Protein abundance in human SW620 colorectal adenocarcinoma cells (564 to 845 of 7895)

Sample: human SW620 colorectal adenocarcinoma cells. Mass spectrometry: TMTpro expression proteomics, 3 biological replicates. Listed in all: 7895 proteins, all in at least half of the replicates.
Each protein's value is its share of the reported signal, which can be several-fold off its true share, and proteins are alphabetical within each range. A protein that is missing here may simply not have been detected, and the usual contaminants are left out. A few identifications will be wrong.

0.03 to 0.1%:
• ACAA2 [P42765]
• ACOT7 [O00154]
• ADNP [Q9H2P0]
• ADRM1 [Q16186]
• AIMP2 [Q13155]
• AKR1A1 [P14550]
• ANXA1 [P04083]
• ANXA7 [P20073]
• APEH [P13798]
• ARPC1B [O15143]
• ARPC2 [O15144]
• ASS1 [P00966]
• ATP5F1C [P36542]
• ATP5IF1 [Q9UII2]
• ATP6V1A [P38606]
• BTF3 [P20290]
• BUB3 [O43684]
• BZW2 [Q9Y6E2]
• C1QBP [Q07021]
• CCAR1 [Q8IX12]
• CDC37 [Q16543]
• CDC42 [P60953]
• CDC5L [Q99459]
• CELF1 [Q92879]
• CKMT1A [P12532]
• CMAS [Q8NFW8]
• CNBP [P62633]
• CTPS1 [P17812]
• CUL1 [Q13616]
• CUL4B [Q13620]
• DCTN1 [Q14203]
• DDX39A [O00148]
• DDX42 [Q86XP3]
• DNAJA2 [O60884]
• DNAJB1 [P25685]
• DNAJC7 [Q99615]
• DNAJC8 [O75937]
• EEF1A2 [Q05639]
• EIF1AX [P47813]
• EIF2A [Q9BY44]
• EIF3D [O15371]
• EIF3I [Q13347]
• EIF3M [Q7L2H7]
• EPHA2 [P29317]
• ERH [P84090]
• ETF1 [P62495]
• EWSR1 [Q01844]
• FABP5 [Q01469]
• G3BP1 [Q13283]
• GFPT1 [Q06210]
• GGH [Q92820]
• GLOD4 [Q9HC38]
• GPS1 [Q13098]
• GRPEL1 [Q9HAV7]
• GSR [P00390]
• H1-10 [Q92522]
• H2BC18 [Q5QNW6]
• H2BC26 [Q8N257]
• HINT1 [P49773]
• HMGA1 [P17096]
• HNRNPUL1 [Q9BUJ2]
• HSD17B10 [Q99714]
• HSPA4L [O95757]
• HTATSF1 [O43719]
• IARS2 [Q9NSE4]
• IDE [P14735]
• IDH1 [O75874]
• IDH2 [P48735]
• ITGA6 [P23229]
• IVD [P26440]
• LAD1 [O00515]
• LBR [Q14739]
• LYAR [Q9NX58]
• MACROH2A2 [Q9P0M6]
• MAGOH [P61326]
• MAP2K1 [Q02750]
• MSH6 [P52701]
• MTHFD1L [Q6UB35]
• MYO1B [O43795]
• NAP1L1 [P55209]
• NAT10 [Q9H0A0]
• NCAPD2 [Q15021]
• NDUFS1 [P28331]
• NEDD8 [Q15843]
• NSF [P46459]
• NUP210 [Q8TEM1]
• NUP98 [P52948]
• OGDH [Q02218]
• OSBP [P22059]
• OXCT1 [P55809]
• PAK2 [Q13177]
• PCK2 [Q16822]
• PCMT1 [P22061]
• PDIA6 [Q15084]
• PDS5A [Q29RF7]
• PES1 [O00541]
• PFAS [O15067]
• PHF6 [Q8IWS0]
• PNN [Q9H307]
• POLR2A [P24928]
• POLR2B [P30876]
• PPID [Q08752]
• PPIF [P30405]
• PPP2CB [P62714]
• PRDX6 [P30041]
• PRMT5 [O14744]
• PRPF19 [Q9UMS4]
• PRPF40A [O75400]
• PRPS1 [P60891]
• PRRC2C [Q9Y520]
• PSMA2 [P25787]
• PSMA5 [P28066]
• PSMC1 [P62191]
• PSMC5 [P62195]
• PSMD12 [O00232]
• PSMD13 [Q9UNM6]
• PSME1 [Q06323]
• PUF60 [Q9UHX1]
• PYCR1 [P32322]
• QARS1 [P47897]
• RAB10 [P61026]
• RAB11B [Q15907]
• RANGAP1 [P46060]
• RBBP7 [Q16576]
• RBM28 [Q9NW13]
• RBM3 [P98179]
• ROCK2 [O75116]
• RPL10 [P27635]
• RPL30 [P62888]
• RPL31 [P62899]
• RPL36 [Q9Y3U8]
• RPL38 [P63173]
• RPS26 [P62854]
• RPS6KA3 [P51812]
• RPSA [P08865]
• RRM1 [P23921]
• RRP12 [Q5JTH9]
• RTRAF [Q9Y224]
• RUVBL1 [Q9Y265]
• SCP2 [P22307]
• SDHA [P31040]
• SEPTIN2 [Q15019]
• SLIRP [Q9GZT3]
• SMARCA4 [P51532]
• SMARCC2 [Q8TAQ2]
• SMC4 [Q9NTJ3]
• SNRPA [P09012]
• SNRPB [P14678]
• SNW1 [Q13573]
• SRSF1 [Q07955]
• SRSF2 [Q01130]
• SUGT1 [Q9Y2Z0]
• TARDBP [Q13148]
• TBCA [O75347]
• TCEA1 [P23193]
• TCERG1 [O14776]
• THOP1 [P52888]
• THYN1 [Q9P016]
• TIAL1 [Q01085]
• TOMM34 [Q15785]
• TOMM70 [O94826]
• TPD52L2 [O43399]
• TRA2B [P62995]
• TRMT6 [Q9UJA5]
• TUBA4A [P68366]
• TXNRD1 [Q16881]
• U2AF1 [Q01081]
• U2AF2 [P26368]
• UBA6 [A0AVT1]
• UBAP2L [Q14157]
• UBE2I [P63279]
• UBE2N [P61088]
• UBR4 [Q5T4S7]
• UBTF [P17480]
• UQCRC2 [P22695]
• USO1 [O60763]
• VARS1 [P26640]

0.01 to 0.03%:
• ACTL6A [O96019]
• AFG3L2 [Q9Y4W6]
• AGPS [O00116]
• AKR1B1 [P15121]
• AKR1C3 [P42330]
• ALDH9A1 [P49189]
• AP1G1 [O43747]
• ARF1 [P84077]
• ARHGAP1 [Q07960]
• ARPC3 [O15145]
• ARPC4 [P59998]
• ASPH [Q12797]
• ATP5PD [O75947]
• CAPZA2 [P47755]
• CAT [P04040]
• CHMP4B [Q9H444]
• CNN2 [Q99439]
• CNP [P09543]
• COX4I1 [P13073]
• CPSF6 [Q16630]
• CTNNBL1 [Q8WYA6]
• CTNND1 [O60716]
• DAZAP1 [Q96EP5]
• DBN1 [Q16643]
• DDX17 [Q92841]
• DDX27 [Q96GQ7]
• DLAT [P10515]
• DLST [P36957]
• DNAJA1 [P31689]
• EBNA1BP2 [Q99848]
• ECI1 [P42126]
• ERP44 [Q9BS26]
• FKBP1A [P62942]
• FKBP5 [Q13451]
• G3BP2 [Q9UN86]
• GLG1 [Q92896]
• GNL3 [Q9BVP2]
• H1-0 [P07305]
• HK2 [P52789]
• HPRT1 [P00492]
• IDH3A [P50213]
• ITPA [Q9BY32]
• KIF4A [O95239]
• LRBA [P50851]
• MAGED2 [Q9UNF1]
• MANF [P55145]
• MDN1 [Q9NU22]
• MIF [P14174]
• MTAP [Q13126]
• NAP1L4 [Q99733]
• NCKAP1 [Q9Y2A7]
• NIPSNAP2 [O75323]
• NUP205 [Q92621]
• OPA1 [O60313]
• PABPN1 [Q86U42]
• PGM2 [Q96G03]
• PLS1 [Q14651]
• PNPT1 [Q8TCS8]
• PREP [P48147]
• PRKAR1A [P10644]
• PSMB2 [P49721]
• PSMD4 [P55036]
• PSPH [P78330]
• RAB7A [P51149]
• RAD50 [Q92878]
• RAE1 [P78406]
• RPL29 [P47914]
• RPL35 [P42766]
• RPL37A [P61513]
• RPS15 [P62841]
• SAP18 [O00422]
• SAR1A [Q9NR31]
• SART3 [Q15020]
• SBDS [Q9Y3A5]
• SCRN1 [Q12765]
• SEC13 [P55735]
• SEC24C [P53992]
• SEC63 [Q9UGP8]
• SEPTIN7 [Q16181]
• SET [Q01105]
• SF1 [Q15637]
• SGPL1 [O95470]
• SLC25A13 [Q9UJS0]
• SLC25A6 [P12236]
• SMS [P52788]
• SON [P18583]
• SORD [Q00796]
• SPTBN2 [O15020]
• SRP68 [Q9UHB9]
• STAU1 [O95793]
• SUCLG1 [P53597]
• SUMO1 [P63165]
• TBRG4 [Q969Z0]
• THOC2 [Q8NI27]
• TLE3 [Q04726]
• TP53 [P04637]
• TRIM25 [Q14258]
• TSPYL4 [Q9UJ04]
• TXLNG [Q9NUQ3]
• UBE2V2 [Q15819]
• UGGT1 [Q9NYU2]
• USP9X [Q93008]
• VAPB [O95292]
• WBP11 [Q9Y2W2]
• ZNF638 [Q14966]